# RPS2 (Small ribosomal subunit protein uS5) in Sus scrofa

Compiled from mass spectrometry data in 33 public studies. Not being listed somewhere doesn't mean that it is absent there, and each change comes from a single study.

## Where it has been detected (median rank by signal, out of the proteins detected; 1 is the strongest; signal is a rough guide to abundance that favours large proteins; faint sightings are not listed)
* pancreas — rank 94 of 6500 (2 studies, 92 to 95)
* pancreatic ductal organoids — rank 160 of 8300 (1 study)
* IPEC-J2 cells (Sus scrofa with Salmonella enterica) — rank 97 of 2100 (1 study)
* IPEC-J2 cells — rank 98 of 2000 (1 study)
* proximal colon — rank 150 of 3500 (1 study)
* pituitary gland — rank 220 of 6400 (1 study)
* cecum — rank 180 of 3500 (1 study)
* stomach fundus — rank 170 of 2400 (1 study)
* jejunum (Sus scrofa domesticus with Porcine epidemic diarrhea virus) — rank 140 of 1300 (1 study)
* jejunum — rank 240 of 3500 (1 study)
* stomach pylorus — rank 240 of 3000 (1 study)
* granulosa cells — rank 270 of 3700 (2 studies, 210 to 330)
* small intestine submucosa — rank 170 of 1300 (1 study)
* liver — rank 300 of 3700 (2 studies, 170 to 420)
* ileum — rank 280 of 3300 (1 study)
* jejunum — rank 200 of 1300 (1 study)
* anterior pituitary cells — rank 490 of 6400 (1 study)
* airway leukocytes — rank 320 of 2400 (1 study)
* lung — rank 480 of 4600 (1 study)
* distal colon — rank 410 of 3200 (1 study)
* kidney — rank 500 of 3300 (1 study)
* duodenum — rank 520 of 3500 (1 study)
* articular cartilage — rank 210 of 520 (1 study)
* artery — rank 450 of 2100 (1 study)
* lung — rank 670 of 4200 (2 studies, 320 to 1000)
* lung upper lobe — rank 580 of 2900 (1 study)
* vocal fold — rank 440 of 1600 (1 study)
* lung lower lobe — rank 640 of 3200 (1 study)
* breast — rank 560 of 2200 (1 study)
* skeletal muscle — rank 690 of 3000 (1 study)
* endometrium — rank 1200 of 5100 (1 study)
* heart left ventricle — rank 870 of 2400 (2 studies, 850 to 890)
* heart — rank 950 of 2400 (1 study)
* oocytes — rank 890 of 1700 (1 study)
* heart — rank 850 of 1400 (1 study)
* fermented sausage (Sus scrofa with Lactococcus lactis) — rank 1200 of 1900 (1 study)
* cerebral cortex — rank 2300 of 4600 (1 study)
* caudate nucleus — rank 2600 of 5100 (1 study)

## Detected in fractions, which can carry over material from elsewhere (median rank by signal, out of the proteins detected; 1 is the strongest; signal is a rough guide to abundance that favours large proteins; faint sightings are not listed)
* liver, microsomes — rank 74 of 1600 (1 study)
* liver, microsomes — rank 80 of 1800 (1 study)
* small intestine, extracellular matrix — rank 150 of 700 (1 study)
* gastric parietal cells, tubulovesicles — rank 420 of 2400 (1 study)
* gastric parietal cells, stimulation-associated vesicles — rank 470 of 2400 (1 study)
* artery, decellularized extracellular matrix — rank 510 of 2400 (1 study)